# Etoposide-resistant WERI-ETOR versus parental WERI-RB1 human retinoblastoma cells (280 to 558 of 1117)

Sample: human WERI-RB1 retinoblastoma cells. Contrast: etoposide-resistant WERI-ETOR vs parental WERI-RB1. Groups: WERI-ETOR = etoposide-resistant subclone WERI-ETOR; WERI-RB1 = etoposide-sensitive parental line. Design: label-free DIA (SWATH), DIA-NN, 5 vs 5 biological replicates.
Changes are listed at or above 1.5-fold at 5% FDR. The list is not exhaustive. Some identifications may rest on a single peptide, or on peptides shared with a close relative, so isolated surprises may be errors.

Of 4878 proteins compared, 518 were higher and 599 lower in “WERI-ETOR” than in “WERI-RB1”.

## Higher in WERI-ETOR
- Fumarylacetoacetase (FAH) [P16930]	2.2x, 5/5 agree
- Nicotinate-nucleotide pyrophosphorylase [carboxylating] (QPRT) [Q15274]	2.2x, 5/5 agree
- Acylamino-acid-releasing enzyme (APEH) [P13798]	2.2x, 5/5 agree
- Cation-independent mannose-6-phosphate receptor (IGF2R) [P11717]	2.2x, 5/5 agree
- Tumor necrosis factor receptor superfamily member 10B (TNFRSF10B) [O14763]	2.2x, 5/5 agree
- Pyrroline-5-carboxylate reductase 3 (PYCR3) [Q53H96]	2.2x, 5/5 agree
- Caspase-7 (CASP7) [P55210]	2.2x, 5/5 agree
- L-lactate dehydrogenase A-like 6B (LDHAL6B) [Q9BYZ2]	2.2x, 5/5 agree
- Programmed cell death protein 2 (PDCD2) [Q16342]	2.2x, 5/5 agree
- Calcium-dependent secretion activator 1 (CADPS/CADPS2) [Q9ULU8]	2.2x, 5/5 agree
- Lysosomal Pro-X carboxypeptidase (PRCP) [P42785]	2.2x, 5/5 agree
- Myeloid-derived growth factor (MYDGF) [Q969H8]	2.1x, 5/5 agree
- Golgi apparatus protein 1 (GLG1) [Q92896]	2.1x, 5/5 agree
- Thiamine-triphosphatase (THTPA) [Q9BU02]	2.1x, 5/5 agree
- Vacuolar protein-sorting-associated protein 36 (VPS36) [Q86VN1]	2.1x, 5/5 agree
- GrpE protein homolog 2, mitochondrial (GRPEL2) [Q8TAA5]	2.1x, 5/5 agree
- ADP-ribosylhydrolase ARH3 (ADPRS) [Q9NX46]	2.1x, 5/5 agree
- Nucleotide exchange factor SIL1 (SIL1) [Q9H173]	2.1x, 5/5 agree
- N-acetylglucosamine-6-sulfatase (GNS) [P15586]	2.1x, 5/5 agree
- Sepiapterin reductase (SPR) [P35270]	2.1x, 5/5 agree
- Mitochondrial import inner membrane translocase subunit Tim8 B (TIMM8B) [Q9Y5J9]	2.1x, 5/5 agree
- RUN and FYVE domain-containing protein 1 (RUFY1) [Q96T51]	2.1x, 5/5 agree
- MICAL-like protein 1 (MICALL1) [Q8N3F8]	2.1x, 4/5 agree
- Melanoma-associated antigen D2 (MAGED2) [Q9UNF1]	2.1x, 5/5 agree
- Corrinoid adenosyltransferase MMAB (MMAB) [Q96EY8]	2.1x, 5/5 agree
- Glycogen phosphorylase, muscle form (PYGM) [P11217]	2.1x, 4/4 agree
- Ubiquitin-like modifier-activating enzyme 1 (UBA1) [P22314]	2.1x, 5/5 agree
- LRP chaperone MESD (MESD) [Q14696]	2.1x, 5/5 agree
- Receptor-type tyrosine-protein phosphatase gamma (PTPRG) [P23470]	2.1x, 5/5 agree
- Leucine carboxyl methyltransferase 1 (LCMT1) [Q9UIC8]	2.1x, 5/5 agree
- Pyridoxine-5'-phosphate oxidase (PNPO) [Q9NVS9]	2.1x, 5/5 agree
- Cytochrome b-c1 complex subunit 6, mitochondrial (UQCRH) [P07919]	2.1x, 5/5 agree
- Autophagy protein 5 (ATG5) [Q9H1Y0]	2.1x, 5/5 agree
- Glutathione synthetase (GSS) [P48637]	2.1x, 5/5 agree
- Actin filament-associated protein 1 (AFAP1) [Q8N556]	2.1x, 5/5 agree
- 1,5-anhydro-D-fructose reductase (AKR1E2) [Q96JD6]	2x, 5/5 agree
- Peroxiredoxin-6 (PRDX6) [P30041]	2x, 5/5 agree
- Bis(5'-adenosyl)-triphosphatase ENPP4 (ENPP4/ENPP7) [Q9Y6X5]	2x, 5/5 agree
- Ribonuclease inhibitor (RNH1) [P13489]	2x, 5/5 agree
- Histidine--tRNA ligase, mitochondrial (HARS2) [P49590]	2x, 5/5 agree
- Junctional adhesion molecule A (F11R) [Q9Y624]	2x, 5/5 agree
- Protein Hook homolog 2 (HOOK2) [Q96ED9]	2x, 5/5 agree
- Arylsulfatase A (ARSA) [P15289]	2x, 5/5 agree
- Elongation factor Tu, mitochondrial (TUFM) [P49411]	2x, 5/5 agree
- Importin-4 (IPO4) [Q8TEX9]	2x, 5/5 agree
- Pachytene checkpoint protein 2 homolog (TRIP13) [Q15645]	2x, 5/5 agree
- Secernin-2 (SCRN2) [Q96FV2]	2x, 5/5 agree
- THUMP domain-containing protein 1 (THUMPD1) [Q9NXG2]	2x, 5/5 agree
- Ras-related protein Rab-24 (RAB24) [Q969Q5]	2x, 5/5 agree
- Neurogranin (NRGN) [Q92686]	2x, 5/5 agree
- Aldo-keto reductase family 1 member A1 (AKR1A1) [P14550]	2x, 5/5 agree
- Probable bifunctional dTTP/UTP pyrophosphatase/methyltransferase protein (ASMTL) [O95671]	2x, 5/5 agree
- Eukaryotic translation initiation factor 6 (EIF6) [P56537]	2x, 5/5 agree
- Conserved oligomeric Golgi complex subunit 2 (COG2) [Q14746]	2x, 5/5 agree
- Mannose-6-phosphate isomerase (MPI) [P34949]	2x, 5/5 agree
- Hypoxia up-regulated protein 1 (HYOU1) [Q9Y4L1]	2x, 5/5 agree
- E3 ubiquitin-protein ligase TRIM9 (TRIM9) [Q9C026]	2x, 5/5 agree
- Cytoplasmic 60S subunit biogenesis factor ZNF622 (ZNF622) [Q969S3]	2x, 5/5 agree
- Arginase-2, mitochondrial (ARG2) [P78540]	2x, 5/5 agree
- D-aminoacyl-tRNA deacylase 1 (DTD1) [Q8TEA8]	2x, 5/5 agree
- Damage-control phosphatase ARMT1 (ARMT1) [Q9H993]	2x, 5/5 agree
- Cation-dependent mannose-6-phosphate receptor (M6PR) [P20645]	2x, 5/5 agree
- Protein YIPF5 (YIPF5) [Q969M3]	2x, 5/5 agree
- Junctional adhesion molecule C (JAM3) [Q9BX67]	2x, 5/5 agree
- Prominin-1 (PROM1) [O43490]	2x, 5/5 agree
- BRCA1-A complex subunit RAP80 (UIMC1) [Q96RL1]	2x, 5/5 agree
- WD repeat-containing protein 44 (WDR44) [Q5JSH3]	2x, 5/5 agree
- Transaldolase (TALDO1) [P37837]	2x, 5/5 agree
- Golgi to ER traffic protein 4 homolog (GET4) [Q7L5D6]	2x, 5/5 agree
- ATP synthase mitochondrial F1 complex assembly factor 2 (ATPAF2) [Q8N5M1]	2x, 5/5 agree
- WD repeat-containing protein 74 (WDR74) [Q6RFH5]	2x, 5/5 agree
- Solute carrier family 35 member F6 (SLC35F6) [Q8N357]	2x, 5/5 agree
- Glycerol-3-phosphate phosphatase (PGP) [A6NDG6]	2x, 5/5 agree
- E3 SUMO-protein ligase ZBED1 (ZBED1) [O96006]	2x, 5/5 agree
- E3 ubiquitin-protein ligase CHIP (STUB1) [Q9UNE7]	1.9x, 5/5 agree
- Prenylcysteine oxidase 1-like (PCYOX1L) [Q8NBM8]	1.9x, 5/5 agree
- Leucyl-cystinyl aminopeptidase (LNPEP) [Q9UIQ6]	1.9x, 5/5 agree
- Pseudouridylate synthase RPUSD2 (RPUSD2) [Q8IZ73]	1.9x, 5/5 agree
- 5-formyltetrahydrofolate cyclo-ligase (MTHFS) [P49914]	1.9x, 5/5 agree
- Pseudouridylate synthase 1 homolog (PUS1) [Q9Y606]	1.9x, 5/5 agree
- 5'(3')-deoxyribonucleotidase, cytosolic type (NT5C) [Q8TCD5]	1.9x, 5/5 agree
- Membrane protein FAM174B (FAM174B) [Q3ZCQ3]	1.9x, 5/5 agree
- Translation initiation factor eIF2B subunit alpha (EIF2B1) [Q14232]	1.9x, 5/5 agree
- Zinc finger HIT domain-containing protein 2 (ZNHIT2) [Q9UHR6]	1.9x, 5/5 agree
- Occludin (OCLN) [Q16625]	1.9x, 5/5 agree
- Xaa-Pro dipeptidase (PEPD) [P12955]	1.9x, 5/5 agree
- Reticulon-4 (RTN4) [Q9NQC3]	1.9x, 5/5 agree
- Synaptosomal-associated protein 23 (SNAP23) [O00161]	1.9x, 5/5 agree
- Transcription factor CP2-like protein 1 (TFCP2L1) [Q9NZI6]	1.9x, 4/4 agree
- Kelch-like protein 11 (KLHL11) [Q9NVR0]	1.9x, 5/5 agree
- Ras-related protein Rab-8B (RAB8B) [Q92930]	1.9x, 5/5 agree
- Enoyl-CoA delta isomerase 1, mitochondrial (ECI1) [P42126]	1.9x, 4/5 agree
- ADP-dependent glucokinase (ADPGK) [Q9BRR6]	1.9x, 5/5 agree
- UDP-glucose 4-epimerase (GALE) [Q14376]	1.9x, 5/5 agree
- Protein kinase C and casein kinase substrate in neurons protein 3 (PACSIN3) [Q9UKS6]	1.9x, 5/5 agree
- Vesicle-associated membrane protein-associated protein A (VAPA) [Q9P0L0]	1.9x, 5/5 agree
- NHS-like protein 1 (NHSL1) [Q5SYE7]	1.9x, 5/5 agree
- Mannose-1-phosphate guanylyltransferase catalytic subunit beta (GMPPB) [Q9Y5P6]	1.9x, 5/5 agree
- Ribosomal protein S6 kinase alpha-1 (RPS6KA1) [Q15418]	1.9x, 5/5 agree
- BAR/IMD domain-containing adapter protein 2-like 1 (BAIAP2L1) [Q9UHR4]	1.9x, 5/5 agree
- GDP-L-fucose synthase (GFUS) [Q13630]	1.9x, 5/5 agree
- WD repeat-containing protein 11 (WDR11) [Q9BZH6]	1.9x, 5/5 agree
- tRNA (guanine-N(7)-)-methyltransferase non-catalytic subunit WDR4 (WDR4) [P57081]	1.9x, 5/5 agree
- Transmembrane emp24 domain-containing protein 4 (TMED4/TMED9) [Q7Z7H5]	1.9x, 5/5 agree
- Neurofilament medium polypeptide (NEFM) [P07197]	1.9x, 5/5 agree
- Ubiquitin domain-containing protein UBFD1 (UBFD1) [O14562]	1.9x, 5/5 agree
- Protein archease (ZBTB8OS) [Q8IWT0]	1.9x, 5/5 agree
- Fructose-bisphosphate aldolase C (ALDOC) [P09972]	1.9x, 5/5 agree
- Maleylacetoacetate isomerase (GSTZ1) [O43708]	1.9x, 5/5 agree
- Short/branched chain specific acyl-CoA dehydrogenase, mitochondrial (ACADSB) [P45954]	1.9x, 5/5 agree
- rRNA N(6)-adenosine-methyltransferase METTL5 (METTL5) [Q9NRN9]	1.9x, 5/5 agree
- Endoribonuclease YbeY (YBEY) [P58557]	1.9x, 5/5 agree
- Conserved oligomeric Golgi complex subunit 8 (COG8) [Q96MW5]	1.9x, 5/5 agree
- Tetraspanin-31 (TSPAN31/TSPAN13) [Q12999]	1.9x, 5/5 agree
- Bifunctional epoxide hydrolase 2 (EPHX2) [P34913]	1.9x, 5/5 agree
- E3 ubiquitin/ISG15 ligase TRIM25 (TRIM25) [Q14258]	1.9x, 5/5 agree
- Protein canopy homolog 2 (CNPY2) [Q9Y2B0]	1.9x, 5/5 agree
- Glycogen phosphorylase, brain form (PYGB) [P11216]	1.9x, 5/5 agree
- Aminoacylase-1 (ACY1) [Q03154]	1.9x, 5/5 agree
- Eukaryotic peptide chain release factor subunit 1 (ETF1) [P62495]	1.9x, 5/5 agree
- Syntenin-1 (SDCBP) [O00560]	1.9x, 5/5 agree
- Neurogenic locus notch homolog protein 1 (NOTCH1) [P46531]	1.9x, 5/5 agree
- Eukaryotic peptide chain release factor GTP-binding subunit ERF3A (GSPT1) [P15170]	1.9x, 5/5 agree
- Arfaptin-2 (ARFIP2) [P53365]	1.9x, 5/5 agree
- Syntaxin-7 (STX7) [O15400]	1.9x, 5/5 agree
- RWD domain-containing protein 1 (RWDD1) [Q9H446]	1.8x, 5/5 agree
- Protein transport protein Sec24A (SEC24A) [O95486]	1.8x, 5/5 agree
- Lipolysis-stimulated lipoprotein receptor (LSR) [Q86X29]	1.8x, 5/5 agree
- Protein FAM114A2 (FAM114A2) [Q9NRY5]	1.8x, 5/5 agree
- Ankyrin repeat and KH domain-containing protein 1 (ANKHD1) [Q8IWZ3]	1.8x, 5/5 agree
- BEN domain-containing protein 3 (BEND3) [Q5T5X7]	1.8x, 5/5 agree
- Dihydropteridine reductase (QDPR) [P09417]	1.8x, 5/5 agree
- Lysosome-associated membrane glycoprotein 2 (LAMP2) [P13473]	1.8x, 5/5 agree
- Tudor-interacting repair regulator protein (NUDT16L1) [Q9BRJ7]	1.8x, 5/5 agree
- Vesicle-associated membrane protein-associated protein B/C (VAPB/VAPA) [O95292]	1.8x, 5/5 agree
- Protein-lysine N-trimethyltransferase SMYD5 (SMYD5) [Q6GMV2]	1.8x, 5/5 agree
- Histone H1.0 (H1-0) [P07305]	1.8x, 5/5 agree
- Pituitary tumor-transforming gene 1 protein-interacting protein (PTTG1IP) [P53801]	1.8x, 5/5 agree
- E3 ubiquitin-protein ligase ZNF598 (ZNF598) [Q86UK7]	1.8x, 5/5 agree

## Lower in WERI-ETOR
- Histone deacetylase 5 (HDAC5) [Q9UQL6]	2.6x, 5/5 agree
- Tropomyosin alpha-4 chain (TPM4/TPM2) [P67936]	2.6x, 5/5 agree
- Homeobox protein Meis1 (MEIS1/MEIS2/MEIS3) [O00470]	2.6x, 5/5 agree
- Charged multivesicular body protein 4b (CHMP4B) [Q9H444]	2.6x, 5/5 agree
- Secretory carrier-associated membrane protein 1 (SCAMP1) [O15126]	2.6x, 5/5 agree
- 1-phosphatidylinositol 4,5-bisphosphate phosphodiesterase beta-4 (PLCB4) [Q15147]	2.6x, 3/3 agree
- Zinc finger protein 532 (ZNF532) [Q9HCE3]	2.6x, 5/5 agree
- RNA-binding protein Musashi homolog 1 (MSI1) [O43347]	2.6x, 5/5 agree
- SUN domain-containing protein 2 (SUN2) [Q9UH99]	2.6x, 4/4 agree
- Peripherin (PRPH) [P41219]	2.6x, 5/5 agree
- Zinc finger protein 280D (ZNF280D/ZNF280C) [Q6N043]	2.5x, 4/4 agree
- Cyclin-dependent kinase 4 inhibitor C (CDKN2C) [P42773]	2.5x, 5/5 agree
- Pre-B-cell leukemia transcription factor 3 (PBX3/PBX1/PBX2) [P40426]	2.5x, 5/5 agree
- Poly(A) RNA polymerase, mitochondrial (MTPAP) [Q9NVV4]	2.5x, 3/3 agree
- Estrogen-related receptor gamma (ESRRG) [P62508]	2.5x, 4/4 agree
- Histone deacetylase complex subunit SAP30 (SAP30) [O75446]	2.5x, 5/5 agree
- Dual specificity protein kinase TTK (TTK) [P33981]	2.5x, 3/3 agree
- Thyroid hormone receptor beta (THRB) [P10828]	2.5x, 4/4 agree
- Chromobox protein homolog 5 (CBX5) [P45973]	2.5x, 5/5 agree
- Phostensin (PPP1R18) [Q6NYC8]	2.5x, 5/5 agree
- Sodium/potassium-transporting ATPase subunit alpha-3 (ATP1A3) [P13637]	2.5x, 5/5 agree
- CUE domain-containing protein 1 (CUEDC1) [Q9NWM3]	2.5x, 4/4 agree
- MAGUK p55 subfamily member 3 (MPP3) [Q13368]	2.5x, 4/4 agree
- Intraflagellar transport protein 43 homolog (IFT43) [Q96FT9]	2.5x, 4/4 agree
- UBAP1-MVB12-associated (UMA)-domain containing protein 1 (UMAD1) [C9J7I0]	2.4x, 4/5 agree
- Bromodomain adjacent to zinc finger domain protein 2A (BAZ2A) [Q9UIF9]	2.4x, 5/5 agree
- Replication factor C subunit 1 (RFC1) [P35251]	2.4x, 5/5 agree
- MARCKS-related protein (MARCKSL1) [P49006]	2.4x, 5/5 agree
- Cdc42 effector protein 4 (CDC42EP4) [Q9H3Q1]	2.4x, 5/5 agree
- Sentrin-specific protease 1 (SENP1) [Q9P0U3]	2.4x, 3/3 agree
- Coiled-coil domain-containing protein 50 (CCDC50) [Q8IVM0]	2.4x, 5/5 agree
- Leucine-rich repeat and calponin homology domain-containing protein 2 (LRCH2) [Q5VUJ6]	2.4x, 5/5 agree
- Centrosomal protein of 170 kDa (CEP170) [Q5SW79]	2.4x, 5/5 agree
- Coxsackievirus and adenovirus receptor (CXADR) [P78310]	2.4x, 5/5 agree
- Junction plakoglobin (JUP/CTNNB1) [P14923]	2.4x, 5/5 agree
- Kinesin-like protein KIFC1 (KIFC1) [Q9BW19]	2.4x, 5/5 agree
- WD repeat and HMG-box DNA-binding protein 1 (WDHD1) [O75717]	2.4x, 5/5 agree
- Vesicle-associated membrane protein 3 (VAMP3/VAMP2) [Q15836]	2.4x, 5/5 agree
- Aurora kinase B (AURKB) [Q96GD4]	2.4x, 5/5 agree
- Sal-like protein 1 (SALL1) [Q9NSC2]	2.4x, 5/5 agree
- Apolipoprotein E (APOE) [P02649]	2.4x, 5/5 agree
- Vigilin (HDLBP) [Q00341]	2.4x, 5/5 agree
- Neural cell adhesion molecule L1 (L1CAM) [P32004]	2.3x, 5/5 agree
- MAGUK p55 subfamily member 2 (MPP2/PALS2) [Q14168]	2.3x, 5/5 agree
- Rho guanine nucleotide exchange factor 2 (ARHGEF2) [Q92974]	2.3x, 5/5 agree
- Nucleosome assembly protein 1-like 5 (NAP1L5) [Q96NT1]	2.3x, 2/2 agree
- Retinoic acid receptor RXR-beta (RXRB) [P28702]	2.3x, 5/5 agree
- Zinc finger protein 292 (ZNF292) [O60281]	2.3x, 4/4 agree
- Alpha-adducin (ADD1) [P35611]	2.3x, 5/5 agree
- Splicing factor, arginine/serine-rich 19 (SCAF1) [Q9H7N4]	2.3x, 5/5 agree
- Nitric oxide synthase-interacting protein (NOSIP) [Q9Y314]	2.3x, 5/5 agree
- Cellular retinoic acid-binding protein 2 (CRABP2) [P29373]	2.3x, 5/5 agree
- Leukosialin (SPN) [P16150]	2.3x, 5/5 agree
- Polyhomeotic-like protein 2 (PHC2) [Q8IXK0]	2.3x, 5/5 agree
- Spindle and kinetochore-associated protein 3 (SKA3) [Q8IX90]	2.3x, 5/5 agree
- Protein phosphatase 1 regulatory subunit 27 (PPP1R27) [Q86WC6]	2.3x, 5/5 agree
- Protein RUFY3 (RUFY3) [Q7L099]	2.3x, 5/5 agree
- Poly [ADP-ribose] polymerase 1 (PARP1) [P09874]	2.3x, 5/5 agree
- Cyclin-dependent kinase inhibitor 1B (CDKN1B) [P46527]	2.3x, 2/2 agree
- Baculoviral IAP repeat-containing protein 5 (BIRC5) [O15392]	2.3x, 5/5 agree
- NAD-dependent malic enzyme, mitochondrial (ME2) [P23368]	2.3x, 5/5 agree
- Vacuolar protein sorting-associated protein 37B (VPS37B) [Q9H9H4]	2.3x, 5/5 agree
- Very-long-chain enoyl-CoA reductase (TECR) [Q9NZ01]	2.3x, 5/5 agree
- Cysteine-rich protein 2 (CRIP2) [P52943]	2.3x, 5/5 agree
- Bromodomain adjacent to zinc finger domain protein 1A (BAZ1A) [Q9NRL2]	2.3x, 5/5 agree
- Uridine-cytidine kinase 2 (UCK2) [Q9BZX2]	2.3x, 5/5 agree
- Nucleolar protein 4-like (NOL4L) [Q96MY1]	2.3x, 5/5 agree
- Chromobox protein homolog 8 (CBX8) [Q9HC52]	2.2x, 5/5 agree
- Leukocyte surface antigen CD47 (CD47) [Q08722]	2.2x, 5/5 agree
- LIM and calponin homology domains-containing protein 1 (LIMCH1) [Q9UPQ0]	2.2x, 3/3 agree
- Cysteine and glycine-rich protein 2 (CSRP2) [Q16527]	2.2x, 5/5 agree
- Beta-catenin-interacting protein 1 (CTNNBIP1) [Q9NSA3]	2.2x, 3/3 agree
- CUGBP Elav-like family member 3 (CELF3) [Q5SZQ8]	2.2x, 5/5 agree
- MAP7 domain-containing protein 1 (MAP7D1) [Q3KQU3]	2.2x, 5/5 agree
- Lactadherin (MFGE8) [Q08431]	2.2x, 4/4 agree
- Diphosphoinositol polyphosphate phosphohydrolase NUDT4B (NUDT4B/NUDT4) [A0A024RBG1]	2.2x, 5/5 agree
- Lymphokine-activated killer T-cell-originated protein kinase (PBK) [Q96KB5]	2.2x, 5/5 agree
- Dihydropyrimidinase-related protein 2 (DPYSL2) [Q16555]	2.2x, 5/5 agree
- Protein LSM14 homolog B (LSM14B) [Q9BX40]	2.2x, 5/5 agree
- Thymosin beta-4 (TMSB4X) [P62328]	2.2x, 5/5 agree
- Protein phosphatase 1 regulatory subunit 14A (PPP1R14A) [Q96A00]	2.2x, 5/5 agree
- Coiled-coil domain-containing protein 117 (CCDC117) [Q8IWD4]	2.2x, 5/5 agree
- Centromere protein F (CENPF) [P49454]	2.2x, 5/5 agree
- Hippocalcin-like protein 1 (HPCAL1) [P37235]	2.1x, 5/5 agree
- Lysine-specific demethylase PHF2 (PHF2/PHF8) [O75151]	2.1x, 5/5 agree
- Glycogenin-1 (GYG1) [P46976]	2.1x, 5/5 agree
- PDZ and LIM domain protein 1 (PDLIM1) [O00151]	2.1x, 5/5 agree
- Neuron navigator 1 (NAV1) [Q8NEY1]	2.1x, 5/5 agree
- Targeting protein for Xklp2 (TPX2) [Q9ULW0]	2.1x, 5/5 agree
- Tyrosine-protein kinase BAZ1B (BAZ1B) [Q9UIG0]	2.1x, 5/5 agree
- Nuclear mitotic apparatus protein 1 (NUMA1) [Q14980]	2.1x, 5/5 agree
- Endonuclease 8-like 2 (NEIL2) [Q969S2]	2.1x, 5/5 agree
- Helicase ARIP4 (RAD54L2) [Q9Y4B4]	2.1x, 2/2 agree
- Pleckstrin homology domain-containing family A member 5 (PLEKHA5) [Q9HAU0]	2.1x, 5/5 agree
- E3 ubiquitin-protein ligase MSL2 (MSL2) [Q9HCI7]	2.1x, 5/5 agree
- SH3 domain-binding glutamic acid-rich-like protein 3 (SH3BGRL3) [Q9H299]	2.1x, 5/5 agree
- Caspase-6 (CASP6) [P55212]	2.1x, 5/5 agree
- Astrocytic phosphoprotein PEA-15 (PEA15) [Q15121]	2.1x, 5/5 agree
- Heterogeneous nuclear ribonucleoprotein D-like (HNRNPDL) [O14979]	2.1x, 5/5 agree
- Protein S100-A6 (S100A6) [P06703]	2.1x, 5/5 agree
- Telomere-associated protein RIF1 (RIF1) [Q5UIP0]	2.1x, 5/5 agree
- Ubiquitin-conjugating enzyme E2 E1 (UBE2E1) [P51965]	2.1x, 5/5 agree
- Coronin-2A (CORO2A) [Q92828]	2.1x, 5/5 agree
- SLAIN motif-containing protein 2 (SLAIN2) [Q9P270]	2.1x, 5/5 agree
- G kinase-anchoring protein 1 (GKAP1) [Q5VSY0]	2.1x, 5/5 agree
- Partitioning defective 3 homolog (PARD3) [Q8TEW0]	2.1x, 4/4 agree
- Inhibitor of growth protein 1 (ING1) [Q9UK53]	2.1x, 5/5 agree
- Succinate dehydrogenase assembly factor 4, mitochondrial (SDHAF4) [Q5VUM1]	2.1x, 4/4 agree
- Optineurin (OPTN) [Q96CV9]	2.1x, 5/5 agree
- Serine/threonine-protein kinase PAK 1 (PAK1) [Q13153]	2.1x, 5/5 agree
- Bifunctional 3'-phosphoadenosine 5'-phosphosulfate synthase 1 (PAPSS1) [O43252]	2.1x, 5/5 agree
- Cytochrome b5 (CYB5A) [P00167]	2.1x, 5/5 agree
- CREB-regulated transcription coactivator 2 (CRTC2) [Q53ET0]	2.1x, 3/3 agree
- Calcium/calmodulin-dependent protein kinase type II subunit gamma (CAMK2G) [Q13555]	2.1x, 5/5 agree
- Large ribosomal subunit protein bL33m (MRPL33) [O75394]	2.1x, 4/4 agree
- Deoxycytidine kinase (DCK) [P27707]	2.1x, 5/5 agree
- Protein numb homolog (NUMB) [P49757]	2.1x, 5/5 agree
- Tubulin beta-4A chain (TUBB4A) [P04350]	2x, 5/5 agree
- Transmembrane protein 33 (TMEM33) [P57088]	2x, 5/5 agree
- Prostaglandin reductase 3 (PTGR3) [Q8N4Q0]	2x, 3/3 agree
- High mobility group protein B2 (HMGB2) [P26583]	2x, 5/5 agree
- Centrosomal protein of 97 kDa (CEP97) [Q8IW35]	2x, 5/5 agree
- Filamin-B (FLNB) [O75369]	2x, 5/5 agree
- Catenin beta-1 (CTNNB1) [P35222]	2x, 2/2 agree
- Protein Hikeshi (HIKESHI) [Q53FT3]	2x, 5/5 agree
- STE20/SPS1-related proline-alanine-rich protein kinase (STK39) [Q9UEW8]	2x, 5/5 agree
- Centromere protein Q (CENPQ) [Q7L2Z9]	2x, 5/5 agree
- Serine/arginine-rich splicing factor 8 (SRSF8) [Q9BRL6]	2x, 5/5 agree
- Borealin (CDCA8) [Q53HL2]	2x, 5/5 agree
- Zinc finger and BTB domain-containing protein 18 (ZBTB18) [Q99592]	2x, 4/4 agree
- NADH dehydrogenase [ubiquinone] 1 beta subcomplex subunit 7 (NDUFB7) [P17568]	2x, 5/5 agree
- Ubiquitin-conjugating enzyme E2 S (UBE2S) [Q16763]	2x, 5/5 agree
- N(4)-(beta-N-acetylglucosaminyl)-L-asparaginase (AGA) [P20933]	2x, 4/5 agree
- Sentrin-specific protease 3 (SENP3) [Q9H4L4]	2x, 5/5 agree
- Arsenite methyltransferase (AS3MT) [Q9HBK9]	2x, 5/5 agree
- Nucleolar protein 3 (NOL3) [O60936]	2x, 5/5 agree
- Genetic suppressor element 1 (GSE1) [Q14687]	2x, 5/5 agree
- Fatty acid CoA ligase Acsl3 (ACSL3) [O95573]	2x, 5/5 agree
- Cullin-associated NEDD8-dissociated protein 2 (CAND2) [O75155]	2x, 5/5 agree
- Hexokinase-1 (HK1/HK2) [P19367]	2x, 5/5 agree